## MPP1 – 55 kDa erythrocyte membrane protein, Homo sapiens [Q00013] (entries 1 to 283 of 567)

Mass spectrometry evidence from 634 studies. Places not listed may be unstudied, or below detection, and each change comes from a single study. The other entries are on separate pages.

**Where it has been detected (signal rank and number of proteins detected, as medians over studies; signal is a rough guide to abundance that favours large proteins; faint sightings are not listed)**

infected red blood cells (Plasmodium falciparum with Homo sapiens): rank 29 of 1900 (1 study)
bone marrow reticulocytes: rank 81 of 1700 (1 study)
reticulocytes: rank 100 of 1200 (1 study)
red blood cells: rank 82 of 520 (8 studies, middle half 54 to 90)
platelets: rank 330 of 3100 (7 studies, 220 to 410)
HEL cells: rank 510 of 5500 (1 study)
blood: rank 220 of 950 (3 studies, 42 to 280)
K562 cells: rank 570 of 5900 (24 studies, middle half 470 to 750)
jejunal enterocytes: rank 620 of 6200 (1 study)
H460 cells: rank 650 of 6500 (1 study)
blood platelets: rank 410 of 2600 (4 studies, 250 to 560)
T-ALL cells: rank 720 of 7500 (1 study)
small intestine epithelium: rank 250 of 890 (1 study)
intervertebral disc: rank 320 of 1400 (1 study)
mural thrombus: rank 360 of 1700 (1 study)
lymph node perfusate: rank 340 of 1500 (1 study)
macrophages: rank 550 of 3900 (1 study)
temporal artery: rank 610 of 4200 (1 study)
KG-1a cells: rank 810 of 6000 (1 study)
SET-2 cells: rank 810 of 5900 (1 study)
skeletal muscle interstitial fluid: rank 210 of 380 (1 study)
occipital artery: rank 730 of 4200 (1 study)
sonicate fluid: rank 600 of 2700 (1 study)
HEL92.1.7 cells: rank 900 of 5800 (1 study)
UT-7 cells: rank 920 of 5900 (1 study)
MEG-01 cells: rank 1100 of 7300 (2 studies, 820 to 1300)
NALM-6 cells: rank 1100 of 8100 (1 study)
motor cortex: rank 710 of 3000 (1 study)
cerebral thrombus: rank 300 of 530 (1 study)
blood serum: rank 480 of 1300 (1 study)
intervertebral disc (Homo sapiens with Mycobacterium tuberculosis): rank 510 of 1400 (1 study)
spleen: rank 780 of 3200 (1 study)
jejunal mucosa: rank 1100 of 6400 (1 study)
vertebra bone marrow: rank 1000 of 5400 (1 study)
placental villi (Homo sapiens with Zika virus): rank 800 of 3200 (1 study)
colon cancer cells: rank 1100 of 6100 (1 study)
peripheral blood mononuclear cells: rank 1200 of 6300 (3 studies, 920 to 3300)
monocyte-derived macrophages: rank 950 of 3900 (10 studies, middle half 730 to 1100)
PEER cells: rank 900 of 3400 (1 study)
placental villi: rank 920 of 3200 (1 study)
hematopoietic stem cells: rank 970 of 3500 (1 study)
white matter: rank 1200 of 5200 (2 studies, 1100 to 1300)
sensorimotor cortex: rank 950 of 3200 (1 study)
thrombus: rank 700 of 1800 (2 studies, 480 to 930)
iPSC-derived macrophages: rank 1100 of 4500 (4 studies, 900 to 1300)
vertebra: rank 1300 of 5700 (1 study)
circulating osteoprogenitor cells: rank 910 of 2900 (1 study)
skull bone marrow: rank 1100 of 4300 (1 study)
pelvis: rank 1300 of 5400 (1 study)
mobilized peripheral blood CD34+ cells: rank 1600 of 8300 (1 study)
RS4;11 cells: rank 1400 of 5800 (1 study)
ME-1 cells: rank 1400 of 5800 (1 study)
pelvis bone marrow: rank 1400 of 5500 (1 study)
acute myeloid leukemia cells: rank 1200 of 4300 (1 study)
prefrontal cortex: rank 1700 of 8500 (1 study)
CD34+ hematopoietic stem/progenitor cells: rank 1600 of 7000 (1 study)
451Lu cells: rank 1200 of 4000 (1 study)
monocytes (Homo sapiens with Zika virus): rank 1000 of 2800 (1 study)
imBMEP-A cells: rank 1200 of 3500 (1 study)
leukemic stem/progenitor cells: rank 1700 of 7800 (1 study)
ALL-SIL cells: rank 1100 of 3300 (1 study)
subcutaneous adipose tissue: rank 1300 of 3900 (3 studies, 780 to 1400)
breast: rank 1500 of 5900 (3 studies, 1400 to 3300)
bone marrow plasma cells: rank 1300 of 4400 (2 studies, 410 to 2300)
MOLT-4 cells: rank 1500 of 5600 (2 studies, 1200 to 1800)
carotid atherosclerotic plaque: rank 1400 of 4400 (1 study)
adrenal medulla: rank 1000 of 2400 (1 study)
prostate tumor xenograft: rank 810 of 1500 (1 study)
skull: rank 1400 of 4200 (2 studies, 1000 to 1700)
drain fluid: rank 820 of 1500 (1 study)
NBL-S cells: rank 1300 of 3900 (1 study)
monocytes: rank 1200 of 3000 (3 studies, 970 to 2200)
synovial membrane: rank 1800 of 7000 (1 study)
middle temporal gyrus: rank 1200 of 3200 (1 study)
thoracic aorta: rank 1800 of 6800 (1 study)
U937 cells: rank 1700 of 5800 (5 studies, 1600 to 3300)
duodenum: rank 860 of 1500 (1 study)
Jurkat cells: rank 1700 of 5900 (18 studies, middle half 1600 to 2100)
placenta: rank 900 of 1600 (3 studies, 830 to 1700)
SNU-423 cells: rank 1800 of 6600 (1 study)
OCI cells: rank 1200 of 2900 (1 study)
surgical drain fluid: rank 940 of 1700 (1 study)
microglia: rank 1900 of 7200 (1 study)
brainstem: rank 1400 of 4000 (1 study)
ML-2 cells: rank 1800 of 5800 (1 study)
NB4 cells: rank 1600 of 4900 (2 studies, 1300 to 2000)
skeletal muscle: rank 1300 of 3200 (5 studies, 820 to 2100)
MNT-1 cells: rank 1800 of 5800 (2 studies, 1600 to 2000)
Panc-1 cells: rank 1900 of 6600 (5 studies, 1400 to 2500)
ileum: rank 1400 of 3500 (1 study)
kidney tubulointerstitium: rank 2000 of 6800 (1 study)
lung: rank 1600 of 4600 (6 studies, 780 to 3600)
Flp-In T-REx 293 cells: rank 2200 of 8300 (1 study)
CD34+ bone marrow cells: rank 1500 of 4100 (1 study)
dermal microvascular endothelial cells: rank 2000 of 6500 (1 study)
skin-derived mast cells: rank 1600 of 4100 (1 study)
SUM159PT cells: rank 1900 of 6000 (4 studies, 1700 to 3200)
SaOS-2 cells: rank 1800 of 5400 (2 studies, 1700 to 1900)
iPSC-derived microglia: rank 1700 of 4800 (4 studies, 920 to 1900)
temporal cortex: rank 1700 of 4800 (2 studies)
PL-21 cells: rank 1900 of 5700 (1 study)
MRC-5 cells: rank 1900 of 5900 (1 study)
kidney tubules: rank 1800 of 5000 (1 study)
tumor-associated macrophages: rank 1700 of 4700 (2 studies, 560 to 2900)
MRC-5 cells (Homo sapiens with Simian adenovirus Y25 with Severe acute respiratory syndrome coronavirus 2): rank 2000 of 5900 (1 study)
AML blasts: rank 1900 of 5800 (2 studies, 1800 to 2100)
CD4+ T cells: rank 2300 of 7700 (2 studies, 2200 to 2500)
OCI-AML5 cells: rank 2000 of 5900 (1 study)
adrenal gland: rank 2100 of 6300 (3 studies, 1800 to 2500)
colorectal cancer organoids: rank 2100 of 6200 (1 study)
premotor cortex: rank 1600 of 3700 (1 study)
frontal cortex: rank 1600 of 3700 (3 studies, 1300 to 1800)
GAMG cells: rank 2200 of 7000 (2 studies, 1700 to 2800)
chorionic villi: rank 1000 of 1500 (1 study)
gingival crevicular fluid (Homo sapiens with microbial community): rank 1300 of 2500 (1 study)
peripheral blood AML blasts: rank 2000 of 5500 (1 study)
HL-60 cells: rank 2000 of 5300 (5 studies, 1200 to 3000)
LM2 cells: rank 2300 of 7400 (1 study)
Kasumi-1 cells: rank 1900 of 5000 (2 studies, 1700 to 2200)
BeWo b30 cells: rank 1800 of 4000 (1 study)
THP-1 macrophages (Homo sapiens with Vaccinia virus): rank 2300 of 7200 (1 study)
cerebellum: rank 1600 of 3500 (4 studies, 1400 to 2000)
UM-UC-3 cells: rank 2000 of 5200 (1 study)
cerebral cortex: rank 2100 of 5500 (4 studies, 1600 to 2700)
CCRF-CEM cells: rank 1700 of 3600 (1 study)
SW1463 cells: rank 2600 of 8600 (1 study)
liver metastasis: rank 2400 of 7000 (1 study)
KBM-7 cells: rank 2500 of 7500 (1 study)
HPB-ALL cells: rank 1600 of 3200 (1 study)
bronchoalveolar lavage fluid: rank 1600 of 3200 (2 studies, 1100 to 2200)
brain: rank 2000 of 5100 (3 studies, 1500 to 2600)
MM.1S cells: rank 2300 of 6800 (5 studies, 1900 to 2600)
K029A cells: rank 2300 of 6600 (1 study)
KARPAS-45 cells: rank 1700 of 3400 (1 study)
pleura: rank 2100 of 5500 (1 study)
renal proximal tubular epithelial cells (Homo sapiens with BK polyomavirus): rank 2500 of 7500 (1 study)
EOL-1 cells: rank 2200 of 5900 (1 study)
peripheral blood leukocytes: rank 1800 of 4100 (1 study)
high-grade glioma: rank 2000 of 4600 (1 study)
intermediate monocytes: rank 1900 of 4100 (1 study)
TEX cells: rank 2400 of 6800 (1 study)
renal proximal tubular epithelial cells: rank 2600 of 7500 (1 study)
LX-2 cells: rank 2500 of 7300 (2 studies, 2100 to 3000)
adipose tissue mast cells: rank 1600 of 3000 (1 study)
blood neutrophils: rank 1900 of 4000 (6 studies, 480 to 2400)
NCI-H1975 cells: rank 2200 of 5500 (2 studies, 1800 to 2700)
peripheral blood leukemia cells: rank 2300 of 5600 (3 studies, 1700 to 2400)
melanoma: rank 2600 of 7400 (2 studies, 2300 to 2900)
SKM-1 cells: rank 2300 of 6000 (1 study)
soleus muscle: rank 2100 of 4700 (2 studies, 1000 to 3100)
HEK293 Flp-In cells: rank 2800 of 8400 (1 study)
left atrium: rank 2200 of 5300 (1 study)
induced hepatocytes: rank 2300 of 5900 (1 study)
JHOC-5 cells: rank 2500 of 6900 (2 studies)
medulloblastoma tumor: rank 2800 of 8300 (1 study)
left ventricle: rank 2400 of 6200 (3 studies, 1800 to 2700)
aortic valve: rank 1900 of 3800 (1 study)
Merkel cell carcinoma xenograft tumor (Homo sapiens with Mus musculus): rank 3200 of 11000 (1 study)
TT cells: rank 2800 of 8100 (1 study)
SIG-M5 cells: rank 2400 of 5800 (1 study)
meninges: rank 1700 of 3100 (1 study)
liver endothelial cells: rank 2900 of 8400 (1 study)
liver spheroids: rank 2400 of 5900 (1 study)
HFFF-TERT fibroblasts: rank 2600 of 6900 (2 studies, 2300 to 3000)
Mono-Mac-6 cells: rank 2400 of 6000 (1 study)
PLB-985 cells: rank 2400 of 5900 (1 study)
adipocytes: rank 1900 of 3700 (2 studies, 1800 to 2000)
intestine: rank 1500 of 2200 (1 study)
epithelial cells: rank 1700 of 2900 (1 study)
SK-MEL-28 cells: rank 3300 of 11000 (1 study)
placenta barrier model: rank 2700 of 7000 (1 study)
Flp-In 293 cells: rank 2800 of 7700 (1 study)
THP-1 cells: rank 2300 of 5100 (13 studies, middle half 2000 to 2600)
HEK293T cells: rank 2500 of 6000 (30 studies, middle half 1800 to 3000)
AsPC-1 cells: rank 2300 of 5300 (2 studies, 2100 to 2600)
Caco-2 cells: rank 2700 of 7100 (2 studies, 1800 to 3600)
OCI-AML2 cells: rank 2500 of 6100 (1 study)
parietal cortex: rank 2000 of 3700 (1 study)
visceral adipose tissue: rank 1500 of 2300 (1 study)
colon: rank 2500 of 5800 (2 studies, 2000 to 3000)
THP-1 cells (Homo sapiens with Semliki Forest virus): rank 2300 of 4900 (1 study)
MM6 cells: rank 2500 of 5900 (1 study)
HFFF-TERT fibroblasts (Homo sapiens with Vaccinia virus): rank 2700 of 6900 (2 studies, 2300 to 3200)
THP-1 macrophages: rank 2400 of 5200 (6 studies, 1500 to 2800)
dorsolateral prefrontal cortex: rank 1800 of 2800 (1 study)
cardiac microtissues: rank 1800 of 2800 (1 study)
HFE145 cells: rank 1600 of 2400 (1 study)
cholangiocytes: rank 2900 of 7500 (1 study)
colorectal tumor: rank 3000 of 8000 (2 studies, 2400 to 3500)
glioblastoma cells: rank 2800 of 7200 (3 studies, 2100 to 4900)
occipital cortex: rank 2100 of 3800 (1 study)
HAP1 cells: rank 2800 of 7100 (9 studies, middle half 2200 to 3000)
lung tumor: rank 2700 of 6600 (3 studies, 2500 to 2800)
glioblastoma tumor: rank 1900 of 3100 (1 study)
NCI-H660 cells: rank 3200 of 9500 (1 study)
skin mast cells: rank 1800 of 2900 (1 study)
SW1710 cells: rank 1700 of 2500 (1 study)
SK-OV-3 cells: rank 2400 of 4900 (2 studies, 1700 to 3000)
blood outgrowth endothelial cells: rank 3100 of 8300 (1 study)
kidney: rank 2300 of 4500 (3 studies, 1600 to 2500)
SK-MEL-2 cells: rank 2800 of 6600 (1 study)
NLF cells: rank 2100 of 3600 (1 study)
pancreatic tumor: rank 3100 of 8200 (2 studies, 3000 to 3200)
P12-ICHIKAWA cells: rank 2000 of 3300 (1 study)
myocardium: rank 2700 of 6000 (1 study)
cardiac endothelial cells: rank 3200 of 8400 (1 study)
right atrium: rank 2500 of 5200 (2 studies, 2000 to 3000)
QBI-293 cells: rank 2900 of 7000 (1 study)
TIG-3 cells: rank 2800 of 6700 (1 study)
kidney endothelial cells: rank 3200 of 8500 (1 study)
AML cells: rank 2700 of 5800 (4 studies, 1200 to 3500)
neutrophils: rank 2200 of 4100 (2 studies, 2100 to 2400)
lung endothelial cells: rank 3200 of 8500 (1 study)
cancer-associated fibroblasts: rank 2900 of 6700 (2 studies, 2500 to 3200)
MUTZ-3 cells: rank 2300 of 4200 (1 study)
T-REx-293 cells: rank 3000 of 7100 (2 studies, 2700 to 3200)
primary hepatocytes: rank 2600 of 5400 (2 studies, 2300 to 3000)
hippocampus: rank 2300 of 4200 (3 studies, 1500 to 3400)
liver: rank 2600 of 5100 (11 studies, middle half 2400 to 3000)
HEK293 cells: rank 3000 of 7100 (29 studies, middle half 2400 to 3500)
NCI-H929 cells: rank 3300 of 8500 (1 study)
HK-2 cells: rank 2500 of 4600 (2 studies, 2400 to 2500)
Huh7 xenograft tumor (Homo sapiens with Mus musculus): rank 2400 of 4400 (1 study)
A-498 cells: rank 2700 of 5300 (2 studies, 2200 to 3100)
substantia nigra: rank 2600 of 5000 (2 studies, 2500 to 2700)
MV4-11 cells: rank 3000 of 6700 (5 studies, 2400 to 3700)
temporal lobe: rank 2300 of 3800 (1 study)
U1 cells (Homo sapiens with Human immunodeficiency virus 1): rank 3000 of 6400 (1 study)
IMR-90 cells: rank 3300 of 7500 (1 study)
kidney cortex: rank 3000 of 6200 (1 study)
dentate gyrus: rank 2600 of 4900 (1 study)
medulloblastoma: rank 3300 of 7700 (2 studies, 2700 to 3900)
entorhinal cortex: rank 2600 of 4800 (1 study)
glioblastoma stem cells: rank 2200 of 3400 (1 study)
anterior lens capsule: rank 2800 of 5500 (1 study)
cultured adipocytes: rank 3000 of 6000 (1 study)
lung adenocarcinoma cells: rank 3200 of 7100 (2 studies, 2700 to 3700)
293T cells: rank 3400 of 7600 (1 study)
HMC3 cells: rank 3500 of 8200 (1 study)
293T cells (Homo sapiens with Severe acute respiratory syndrome coronavirus 2): rank 3400 of 7600 (1 study)
3D bone model: rank 2200 of 3300 (1 study)
dermal lymphatic endothelial cells: rank 2600 of 4600 (1 study)
Hep3B2.1-7 cells: rank 3200 of 6600 (1 study)
SNU-387 cells: rank 3100 of 6300 (2 studies, 2800 to 3400)
pheochromocytoma cells: rank 2400 of 3600 (1 study)
HFFF-TERT fibroblasts (Homo sapiens with Human betaherpesvirus 5): rank 3300 of 7000 (2 studies, 3100 to 3500)
Huh7 cells: rank 3500 of 7900 (6 studies, 2400 to 4000)
pancreas: rank 2900 of 5500 (2 studies, 2800 to 3100)
LOUCY cells: rank 2400 of 3600 (1 study)
endothelial colony forming cells: rank 3600 of 8300 (1 study)
NCI-H1650 cells: rank 2300 of 3300 (1 study)
olfactory mucosa: rank 2300 of 3300 (1 study)
KYSE-270 cells: rank 3600 of 8300 (1 study)
KG-1 cells: rank 3100 of 6000 (1 study)
LS180 cells: rank 4200 of 11000 (1 study)
metastatic pancreatic ductal adenocarcinoma tumor: rank 3400 of 7000 (1 study)
MOLM-13 cells: rank 3100 of 5800 (3 studies, 1700 to 3900)
heart left ventricle: rank 3300 of 6800 (2 studies, 3100 to 3500)
exocrine pancreas: rank 3100 of 5800 (2 studies, 2900 to 3300)
valve interstitial cells: rank 3500 of 7600 (1 study)
liver sinusoidal endothelial cells: rank 3400 of 6800 (1 study)
hTERT RPE-1 cells: rank 3600 of 7800 (2 studies, 3000 to 4300)
pancreatic islets: rank 3100 of 5800 (2 studies)
skin: rank 2900 of 5000 (4 studies, 2000 to 3200)
brain endothelial cells: rank 3800 of 8500 (1 study)
HEK293A cells: rank 2800 of 4400 (1 study)
fibroblasts (Homo sapiens with human cytomegalovirus): rank 3400 of 6600 (1 study)
CD8+ CAR-T cells: rank 3300 of 6400 (1 study)
perirhinal cortex: rank 2900 of 4900 (1 study)
MDA-MB-231 cells: rank 3300 of 6300 (12 studies, middle half 2400 to 3600)
HK-2 cells (Homo sapiens with Severe acute respiratory syndrome coronavirus 2): rank 2800 of 4300 (1 study)
T cells: rank 2900 of 4800 (2 studies)
Caco-2 cells (Homo sapiens with Severe acute respiratory syndrome coronavirus 2): rank 3600 of 7400 (1 study)
mature monocyte-derived dendritic cells (Homo sapiens with human herpesvirus 1): rank 2600 of 3800 (1 study)
A549-ACE2 cells: rank 3100 of 5100 (1 study)
HUVEC: rank 3700 of 7500 (4 studies, 2500 to 5600)
HFFF-TERT fibroblasts (Homo sapiens with human cytomegalovirus): rank 3300 of 5800 (1 study)
RPMI-8226 cells: rank 3400 of 6200 (2 studies, 3000 to 3800)
endothelial cells: rank 2800 of 4300 (1 study)
A549-ACE2 cells (Homo sapiens with Severe acute respiratory syndrome coronavirus 2): rank 3100 of 5200 (1 study)
iPSC-derived endothelial cells: rank 3500 of 6700 (1 study)
Huh7 cells (Homo sapiens with Severe acute respiratory syndrome coronavirus 2): rank 3800 of 7600 (1 study)
AC16 cells: rank 3500 of 6500 (2 studies)